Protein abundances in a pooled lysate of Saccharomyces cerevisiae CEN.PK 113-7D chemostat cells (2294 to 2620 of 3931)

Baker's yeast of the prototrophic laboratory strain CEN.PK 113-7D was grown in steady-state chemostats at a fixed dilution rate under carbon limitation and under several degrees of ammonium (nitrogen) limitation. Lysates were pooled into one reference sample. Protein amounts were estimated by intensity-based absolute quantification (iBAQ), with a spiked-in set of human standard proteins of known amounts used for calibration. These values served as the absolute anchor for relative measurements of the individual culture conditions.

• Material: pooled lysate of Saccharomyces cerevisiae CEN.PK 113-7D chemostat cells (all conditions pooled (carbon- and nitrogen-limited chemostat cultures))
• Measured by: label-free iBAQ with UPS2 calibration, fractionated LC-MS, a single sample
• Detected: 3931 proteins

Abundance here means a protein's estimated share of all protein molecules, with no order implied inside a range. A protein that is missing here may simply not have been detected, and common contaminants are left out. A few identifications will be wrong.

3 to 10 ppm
symbol	name
ABZ1	Aminodeoxychorismate synthase
AGE2	ADP-ribosylation factor GTPase-activating protein effector protein 2
AI2	Putative COX1/OXI3 intron 2 protein
AIM22	Putative lipoate-protein ligase A
AIM24	Altered inheritance of mitochondria protein 24, mitochondrial
AOS1	DNA damage tolerance protein RHC31
APM4	AP-2 complex subunit mu
ARP5	Actin-related protein 5
ARP8	Actin-like protein ARP8
ASG1	Activator of stress genes 1
ATP10	Mitochondrial ATPase complex subunit ATP10
AVT1	Vacuolar amino acid transporter 1
AVT5	Vacuolar amino acid transporter 5
BEM2	GTPase-activating protein BEM2/IPL2
BER1	SRR1-like protein BER1
BLM10	Proteasome activator BLM10
BMT5	25S rRNA (uridine(2634)-N(3))-methyltransferase
BRN1	Condensin complex subunit 2
BUB2	Mitotic check point protein BUB2
BUD17	Putative pyridoxal kinase BUD17
BUD2	Inhibitory regulator protein BUD2/CLA2
BUD22	Bud site selection protein 22
CAB3	Coenzyme A biosynthesis protein 3
CAK1	Serine/threonine-protein kinase CAK1
CBF2	Centromere DNA-binding protein complex CBF3 subunit A
CBP2	Cytochrome B pre-mRNA-processing protein 2
CDC123	Translation initiation factor eIF2 assembly protein
CDC21	Thymidylate synthase
CDC9	DNA ligase 1
CEP3	Centromere DNA-binding protein complex CBF3 subunit B
CFT2	Cleavage factor two protein 2
CHK1	Serine/threonine-protein kinase CHK1
CIN4	GTP-binding protein CIN4
CNS1	Hsp70/Hsp90 co-chaperone CNS1
COG2	Conserved oligomeric Golgi complex subunit 2
COG4	Conserved oligomeric Golgi complex subunit 4
COG5	Conserved oligomeric Golgi complex subunit 5
COG6	Conserved oligomeric Golgi complex subunit 6
COQ10	Coenzyme Q-binding protein COQ10, mitochondrial
COQ11	MIOREX complex component 2
COQ6	Ubiquinone biosynthesis monooxygenase COQ6, mitochondrial
COS6	Protein COS6
COX23	Cytochrome c oxidase-assembly factor COX23, mitochondrial
CPR5	Peptidyl-prolyl cis-trans isomerase D
CRP1	Cruciform DNA-recognizing protein 1
CSC1	Calcium permeable stress-gated cation channel 1
CST26	2-acyl-1-lysophosphatidylinositol acyltransferase
CTF18	Chromosome transmission fidelity protein 18
CTF4	DNA polymerase alpha-binding protein
CTK2	CTD kinase subunit beta
CTO1	Cold tolerance protein 1
CTR1	Copper transport protein CTR1
CUZ1	CDC48-associated ubiquitin-like/zinc finger protein 1
DAL1	Allantoinase
DBP7	ATP-dependent RNA helicase DBP7
DEG1	tRNA pseudouridine(38/39) synthase
DPH1	2-(3-amino-3-carboxypropyl)histidine synthase subunit 1
DRN1	CWF19-like protein DRN1
DSD1	D-serine dehydratase
DUN1	DNA damage response protein kinase DUN1
EAF3	Chromatin modification-related protein EAF3
EAP1	Protein EAP1
EBS1	Nonsense-mediated mRNA decay factor EBS1
ECT1	Ethanolamine-phosphate cytidylyltransferase
EFM2	Protein-lysine N-methyltransferase EFM2
EFR3	Protein EFR3
EIS1	Eisosome protein 1
EMI1	Early meiotic induction protein 1
ENP2	Ribosome biogenesis protein ENP2
EOS1	N-glycosylation protein EOS1
ERJ5	ER-localized J domain-containing protein 5
ESF1	Pre-rRNA-processing protein ESF1
FAA2	Long-chain-fatty-acid--CoA ligase 2
FAL1	ATP-dependent RNA helicase FAL1
FIG4	Polyphosphoinositide phosphatase
FKH1	Fork head protein homolog 1
FLC1	Flavin carrier protein 1
FMN1	Riboflavin kinase
FMP46	Putative redox protein FMP46, mitochondrial
GAL11	Mediator of RNA polymerase II transcription subunit 15
GCD1	Translation initiation factor eIF2B subunit gamma
GCD10	tRNA (adenine(58)-N(1))-methyltransferase non-catalytic subunit TRM6
GCG1	Glutathione-specific gamma-glutamylcyclotransferase
GCR2	Glycolytic genes transcriptional activator GCR2
GCV3	Glycine cleavage system H protein, mitochondrial
GDA1	Guanosine-diphosphatase
GEA1	ARF guanine-nucleotide exchange factor 1
GID8	GID complex subunit 8
GIP3	GLC7-interacting protein 3
GLO3	ADP-ribosylation factor GTPase-activating protein GLO3
GPC1	Glycerophosphocholine acyltransferase 1
GPI16	GPI transamidase component GPI16
GUP1	Membrane-bound O-acyltransferase GUP1
GYL1	Probable GTPase-activating protein GYL1
GYP7	GTPase-activating protein GYP7
HAP5	Transcriptional activator HAP5
HDA1	Histone deacetylase HDA1
HEH2	Inner nuclear membrane protein HEH2
HPM1	Histidine protein methyltransferase 1
HRR25	Casein kinase I homolog HRR25
HSH155	U2 snRNP component HSH155
HYM1	Protein HYM1
IMA4	Oligo-1,6-glucosidase IMA4
IMH1	Golgin IMH1
INO2	Protein INO2
INO80	Chromatin-remodeling ATPase INO80
IOC3	ISWI one complex protein 3
ITR2	Myo-inositol transporter 2
JLP2	Protein JLP2
KAE1	tRNA N6-adenosine threonylcarbamoyltransferase
KIN1	Serine/threonine protein kinase KIN1
KIN28	Serine/threonine-protein kinase KIN28
KRE5	Killer toxin-resistance protein 5
KSS1	Mitogen-activated protein kinase KSS1
LAA1	AP-1 accessory protein LAA1
LAG1	Ceramide synthase LAG1
LAM5	Membrane-anchored lipid-binding protein LAM5
LCB1	Serine palmitoyltransferase 1
LCD1	DNA damage checkpoint protein LCD1
LEA1	U2 small nuclear ribonucleoprotein A'
LRP1	Exosome complex protein LRP1
MAM33	Mitochondrial acidic protein MAM33
MCP2	ABC1 family protein MCP2
MDL2	ATP-dependent permease MDL2, mitochondrial
MED1	Mediator of RNA polymerase II transcription subunit 1
MET7	Folylpolyglutamate synthase
MHO1	MEMO1 family protein MHO1
MIC12	MICOS complex subunit MIC12
MLC2	Myosin light chain 2
MLP1	Protein MLP1
MNN10	Probable alpha-1,6-mannosyltransferase MNN10
MRD1	Multiple RNA-binding domain-containing protein 1
MRP20	Large ribosomal subunit protein uL23m
MRPL17	Large ribosomal subunit protein mL46
MRPL35	Large ribosomal subunit protein mL38
MRS1	Mitochondrial RNA-splicing protein MRS1
MSF1	Phenylalanine--tRNA ligase, mitochondrial
MSR1	Arginine--tRNA ligase, mitochondrial
MTM1	Mitochondrial carrier protein MTM1
MTO1	Mitochondrial translation optimization protein 1
MTW1	Kinetochore-associated protein MTW1
NAB2	Nuclear polyadenylated RNA-binding protein NAB2
NAM2	Leucine--tRNA ligase, mitochondrial
NAM7	ATP-dependent helicase NAM7
NAT5	N-alpha-acetyltransferase NAT5
NBL1	N-terminal-borealin-like protein
NCR1	NPC intracellular sterol transporter 1-related protein 1
NEO1	Phospholipid-transporting ATPase NEO1
NGL2	RNA exonuclease NGL2
NNF1	Kinetochore-associated protein NNF1
NOB1	20S-pre-rRNA D-site endonuclease NOB1
NPR2	Nitrogen permease regulator 2
NSL1	Kinetochore-associated protein NSL1
NUC1	Mitochondrial nuclease
NUP170	Nucleoporin NUP170
NUP85	Nucleoporin NUP85
NUT1	Mediator of RNA polymerase II transcription subunit 5
OCA2	Tyrosine-protein phosphatase-like protein OCA2
OCA6	Putative tyrosine-protein phosphatase OCA6
OMA1	Mitochondrial metalloendopeptidase OMA1
OMS1	Methyltransferase OMS1, mitochondrial
ORC4	Origin recognition complex subunit 4
ORC5	Origin recognition complex subunit 5
PAM1	Protein PAM1
PAN6	Pantoate--beta-alanine ligase
PBP2	PAB1-binding protein 2
PBS2	MAP kinase kinase PBS2
PEP1	Vacuolar protein sorting/targeting protein VPS10
PEP12	Syntaxin PEP12
PEP3	Vacuolar membrane protein PEP3
PEP8	Carboxypeptidase Y-deficient protein 8
PET112	Glutamyl-tRNA(Gln) amidotransferase subunit B, mitochondrial
PEX1	Peroxisomal ATPase PEX1
PEX12	Peroxisome assembly protein 12
PEX17	Peroxisomal membrane protein PEX17
PGA1	GPI mannosyltransferase 2 subunit PGA1
PGC1	Phosphatidylglycerol phospholipase C
PHD1	Putative transcription factor PHD1
PHM7	Phosphate metabolism protein 7
PHO23	Transcriptional regulatory protein PHO23
PHO81	Phosphate system positive regulatory protein PHO81
PHO87	Inorganic phosphate transporter PHO87
PKH1	Serine/threonine-protein kinase PKH1
PMU1	Probable phosphoglycerate mutase PMU1
POL3	DNA polymerase delta catalytic subunit
POL31	DNA polymerase delta small subunit
PRP31	Pre-mRNA-processing factor 31
PRP6	Pre-mRNA-splicing factor 6
PRS4	Ribose-phosphate pyrophosphokinase 4
PSY2	Serine/threonine-protein phosphatase 4 regulatory subunit 3
PSY4	Serine/threonine-protein phosphatase 4 regulatory subunit 2
PTC1	Protein phosphatase 2C homolog 1
RAD3	General transcription and DNA repair factor IIH helicase subunit XPD/RAD3
RAD33	DNA repair protein RAD33
RAM1	Protein farnesyltransferase subunit beta
RBA50	RNA polymerase II-associated protein RBA50
RCY1	Recyclin-1
REE1	Regulation of enolase protein 1
REI1	Cytoplasmic 60S subunit biogenesis factor REI1
REX4	RNA exonuclease 4
RFC1	Replication factor C subunit 1
RGC1	Regulator of the glycerol channel 1
RGD1	RHO GTPase-activating protein RGD1
RGR1	Mediator of RNA polymerase II transcription subunit 14
RIA1	Ribosome assembly protein 1
RIB7	2,5-diamino-6-ribosylamino-4(3H)-pyrimidinone 5'-phosphate reductase
RKR1	E3 ubiquitin-protein ligase listerin
RNH70	RNA exonuclease 1
RNY1	Ribonuclease T2-like
RPA43	DNA-directed RNA polymerase I subunit RPA43
RPC19	DNA-directed RNA polymerases I and III subunit RPAC2
RPC34	DNA-directed RNA polymerase III subunit RPC6
RPN14	26S proteasome regulatory subunit RPN14
RQC1	Ribosome quality control complex subunit 1
RRD2	Serine/threonine-protein phosphatase 2A activator 2
RRP40	Exosome complex component RRP40
RRP6	Exosome complex exonuclease RRP6
RRT14	Regulator of rDNA transcription protein 14
RSC6	Chromatin structure-remodeling complex protein RSC6
RSM28	Small ribosomal subunit protein mS46
RTC5	Restriction of telomere capping protein 5
RTK1	Probable serine/threonine-protein kinase RTK1
RTN2	Reticulon-like protein 2
SCC4	MAU2 chromatid cohesion factor homolog
SCS3	Acyl-coenzyme A diphosphatase SCS3
SCT1	Glycerol-3-phosphate O-acyltransferase 1
SEC10	Exocyst complex component SEC10
SEC12	Guanine nucleotide-exchange factor SEC12
SEC2	Rab guanine nucleotide exchange factor SEC2
SEC3	Exocyst complex component SEC3
SEC5	Exocyst complex component SEC5
SGV1	Serine/threonine-protein kinase BUR1
SHE9	Sensitive to high expression protein 9, mitochondrial
SHG1	COMPASS component SHG1
SHP1	UBX domain-containing protein 1
SHQ1	Protein SHQ1
SHY1	Cytochrome oxidase assembly protein SHY1
SIP2	SNF1 protein kinase subunit beta-2
SKI2	Antiviral helicase SKI2
SLM5	Asparagine--tRNA ligase, mitochondrial
SLS1	Sigma-like sequence protein 1, mitochondrial
SLT2	Mitogen-activated protein kinase SLT2/MPK1
SMY1	Kinesin-related protein SMY1
SNF8	Vacuolar-sorting protein SNF8
SNU114	Pre-mRNA-splicing factor SNU114
SNX4	Sorting nexin-4
SOP4	Protein SOP4
SPA2	Protein SPA2
SPB4	ATP-dependent rRNA helicase SPB4
SPC72	Gamma tubulin complex adapter SPC72
SPT3	SAGA complex subunit SPT3
SPT7	SAGA complex subunit SPT7
SSL1	General transcription and DNA repair factor IIH subunit SSL1
SSN8	RNA polymerase II holoenzyme cyclin-like subunit
SST2	Protein SST2
STR2	Cystathionine gamma-synthase
STU1	Protein STU1
STU2	Protein STU2
SUL1	Sulfate permease 1
SUN4	Probable secreted beta-glucosidase SUN4
SWH1	Oxysterol-binding protein homolog 1
SWP82	SWI/SNF global transcription activator complex subunit SWP82
SYH1	SMY2 homolog 2
TAF7	Transcription initiation factor TFIID subunit 7
TAM41	Phosphatidate cytidylyltransferase, mitochondrial
TFA1	Transcription initiation factor IIE subunit alpha
THI3	Thiamine metabolism regulatory protein THI3
THP3	Protein THP3
TIP20	Protein transport protein TIP20
TMT1	Trans-aconitate 3-methyltransferase
TOF1	Topoisomerase 1-associated factor 1
TOR1	Serine/threonine-protein kinase TOR1
TOR2	Serine/threonine-protein kinase TOR2
TRM44	tRNA (uracil-O(2)-)-methyltransferase
TRZ1	Ribonuclease Z
TYW3	tRNA wybutosine-synthesizing protein 3
UBC8	Ubiquitin-conjugating enzyme E2-24 kDa
UBP14	Ubiquitin carboxyl-terminal hydrolase 14
UBP3	Ubiquitin carboxyl-terminal hydrolase 3
UBX2	UBX domain-containing protein 2
UGO1	Mitochondrial fusion and transport protein UGO1
URN1	Pre-mRNA-splicing factor URN1
USB1	U6 snRNA phosphodiesterase 1
UTP18	U3 small nucleolar RNA-associated protein 18
UTP21	U3 small nucleolar RNA-associated protein 21
UTP7	U3 small nucleolar RNA-associated protein 7
VFA1	VPS4-associated protein 1
VHT1	Vitamin H transporter
VID22	Vacuolar import and degradation protein 22
VID27	Vacuolar import and degradation protein 27
VPS13	Intermembrane lipid transfer protein VPS13
VPS33	Vacuolar protein sorting-associated protein 33
VPS45	Vacuolar protein sorting-associated protein 45
VPS51	Vacuolar protein sorting-associated protein 51
VPS9	Vacuolar protein sorting-associated protein 9
VTC5	Vacuole transporter chaperone complex subunit 5
WTM2	Transcriptional modulator WTM2
YAP1802	Clathrin coat assembly protein AP180B
YBL055C	Deoxyribonuclease Tat-D
YBR287W	Uncharacterized transporter YBR287W
YCK3	Casein kinase I homolog 3
YCR051W	Ankyrin repeat-containing protein YCR051W
YDR381C-A	Uncharacterized mitochondrial outer membrane protein YDR381C-A
YDR391C	Uncharacterized protein YDR391C
YDR514C	Uncharacterized protein YDR514C
YEA6	Mitochondrial nicotinamide adenine dinucleotide transporter 2
YER137C	Uncharacterized protein YEL137C
YFH7	ATP-dependent kinase YFH7
YGL159W	Uncharacterized protein YGL159W
YGL185C	Putative 2-hydroxyacid dehydrogenase YGL185C
YIM1	Protein YIM1
YJL049W	Uncharacterized protein YJL049W
YLR345W	Putative 6-phosphofructo-2-kinase/fructose-2,6-bisphosphatase YLR345W
YML082W	Putative cystathionine gamma-synthase YML082W
YML096W	Asparagine synthetase domain-containing protein YML096W
YMR31	Alpha-ketoglutarate dehydrogenase subunit 4, mitochondrial
YNL040W	Putative alanyl-tRNA editing protein alaX
YNL193W	Uncharacterized protein YNL193W
YNL208W	Uncharacterized protein YNL208W
YOL107W	Transmembrane protein 115 homolog
YPR114W	Uncharacterized TLC domain-containing protein YPR114W
YPS1	Aspartic proteinase 3
YRB1	Ran-specific GTPase-activating protein 1
YRB2	Ran-specific GTPase-activating protein 2
YTA7	ATPase histone chaperone YTA7
YUR1	Probable mannosyltransferase YUR1
ZTA1	Probable quinone oxidoreductase